# Macaca fascicularis CADM3 Cell adhesion molecule 3

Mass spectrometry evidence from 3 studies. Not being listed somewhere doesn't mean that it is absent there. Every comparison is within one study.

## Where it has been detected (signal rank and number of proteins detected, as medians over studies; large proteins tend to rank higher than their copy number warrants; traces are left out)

- spinal cord  #210 of 5200 (1 study)
- cerebral cortex  #240 of 5300 (1 study)
- cerebrospinal fluid  #130 of 640 (1 study)

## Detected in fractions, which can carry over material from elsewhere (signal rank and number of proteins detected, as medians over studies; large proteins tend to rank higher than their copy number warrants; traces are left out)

- cerebral cortex, synaptosomes  #290 of 7900 (1 study)